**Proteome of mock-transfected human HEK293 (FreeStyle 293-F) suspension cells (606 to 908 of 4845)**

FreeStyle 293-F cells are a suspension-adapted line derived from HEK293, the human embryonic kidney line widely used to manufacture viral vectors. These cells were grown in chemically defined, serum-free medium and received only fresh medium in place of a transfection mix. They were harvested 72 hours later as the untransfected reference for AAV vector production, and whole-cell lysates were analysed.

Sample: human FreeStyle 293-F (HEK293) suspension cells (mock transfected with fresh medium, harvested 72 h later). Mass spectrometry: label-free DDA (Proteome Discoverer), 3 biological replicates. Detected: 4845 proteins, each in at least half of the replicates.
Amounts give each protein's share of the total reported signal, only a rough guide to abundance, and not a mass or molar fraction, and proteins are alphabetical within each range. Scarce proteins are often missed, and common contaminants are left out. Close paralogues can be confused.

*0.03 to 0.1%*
• ACSL4
• ACTN4
• ALDH2
• ALDH9A1
• APEH
• ATP5PB
• ATP6V1A
• ATXN2L
• BOLA2
• CAPN1
• CAPZA1
• EIF2S2
• ELOC
• FHL1
• GSPT1
• IARS2
• IGF2BP3
• KCTD12
• LMNA
• NDUFS1
• NDUFS3
• PITPNB
• PRRC2C
• PSMB6
• PYCR1
• RAC1
• RPA2
• RPS29
• RSL1D1
• SMC1A
• SNX2
• TARDBP
• THRAP3
• TNPO1

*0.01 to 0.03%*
• A0A3B3ITX4 (Uncharacterized protein)
• ACIN1
• ACOT7
• ACSL3
• ACTR1A
• ACTR2
• ACTR3
• ADSL
• ADSS2
• AGK
• AHCYL1
• AHNAK
• AIFM1
• AIMP1
• AKR7A2
• ALDH5A1
• ALDOC
• ANP32B
• ANP32E
• ANXA7
• AP1G1
• AP2B1
• AP2M1
• AP3B1
• APMAP
• ARPC4
• ASCC3
• ATP5F1C
• ATP5PD
• ATXN10
• B4GAT1
• BSG
• BUB3
• BZW1
• CALD1
• CAPRIN1
• CCAR1
• CCAR2
• CDC5L
• CDV3
• CLASP2
• CMPK1
• CNN3
• CNP
• COPG1
• COPS2
• CORO7-PAM16
• CPT2
• CRYZ
• CSNK2A1
• CSTF2
• CTNNB1
• CTNND1
• CTSD
• CUL3
• CUL4B
• CYFIP1
• CYRIB
• DCTN2
• DCTPP1
• DDT
• DDX19A
• DDX42
• DDX6
• DHX30
• DLAT
• DNAJA1
• DNAJA2
• DNM2
• DNMT1
• DNPEP
• DNPH1
• DPP3
• DPYSL2
• DSTN
• DYNC1I2
• DYNC1LI1
• EBP
• ECH1
• ECPAS
• EEA1
• EIF1AX
• EIF2A
• EIF2B1
• EIF3F
• EIF3H
• EIF3M
• EIF4G2
• EIF4H
• ELOB
• EMD
• EML4
• ERO1A
• ERP29
• ESYT1
• EWSR1
• FABP5
• FARSA
• FEN1
• FH
• FKBP5
• FUBP3
• G3BP2
• G6PD
• GAPVD1
• GDI1
• GEMIN5
• GFPT1
• GLRX3
• GNAI3
• GNPDA1
• GOLGB1
• GOT1
• GRPEL1
• GSR
• GSS
• GSTM3
• HDGF
• HNRNPA0
• HNRNPR
• HNRNPUL1
• HP1BP3
• HSD17B12
• IDH1
• IDH3A
• IPO4
• IPO9
• KLC1
• KPNA1
• LBR
• LETM1
• LMNB2
• LRBA
• MACF1
• MAGED2
• MAPK1
• MAT2A
• MDN1
• ME2
• MOGS
• MRPL1
• MRPL17
• MTPN
• MTR
• MTREX
• MYO6
• NACA
• NAMPT
• NANS
• NAP1L4
• NARS1
• NAT10
• NCAPD2
• NCKAP1
• NDRG1
• NDUFV1
• NHLRC2
• NIPSNAP1
• NME1
• NMT1
• NOP2
• NUCKS1
• NUDT21
• NUP155
• OGDH
• OPA1
• OTUB1
• PAFAH1B1
• PAFAH1B3
• PAK2
• PDHB
• PDLIM1
• PDLIM5
• PEPD
• PFDN2
• PFKL
• PFKM
• PFN2
• PGM2
• PLOD1
• PMPCA
• PNPT1
• PPA2
• PPAT
• PPP2R2A
• PRDX5
• PRKAR2A
• PRPF40A
• PRPF6
• PRPSAP2
• PRRC2A
• PSIP1
• PSMD14
• PSMD4
• PSMD7
• PSMD8
• PTRH2
• RAB2A
• RAB5C
• RAD50
• RAP1B
• RBM25
• RBM26
• RBM39
• RCC1
• RCN2
• RECQL
• RFC2
• RFC4
• RNPEP
• RPL36
• RPL38
• RPS24
• RPS28
• RRM2
• SACM1L
• SARNP
• SARS
• SCP2
• SCRIB
• SEC22B
• SEC23A
• SEC31A
• SEC61A1
• SEC61B
• SEPTIN11
• SEPTIN9
• SF3A3
• SKP1
• SLC25A1
• SLC25A10
• SLC25A13
• SLC30A7
• SLIRP
• SNRPA1
• SPAG9
• SRPRA
• SRSF2
• SRSF9
• SUMO1
• TBCD
• TBCE
• TFAM
• TFG
• TIMM44
• TIMM50
• TMX1
• TNPO3
• TOMM40
• TRIM4
• TRIP13
• TRMT10C
• TTLL12
• TUBB4A
• U2SURP
• UBE2L3
• UBR4
• UCHL3
• UFL1
• UGGT1
• UMPS
• UNC45A
• UQCRFS1
• USP7
• VDAC3
• VPS35
• XPO7
• XRN2
• ZC3HAV1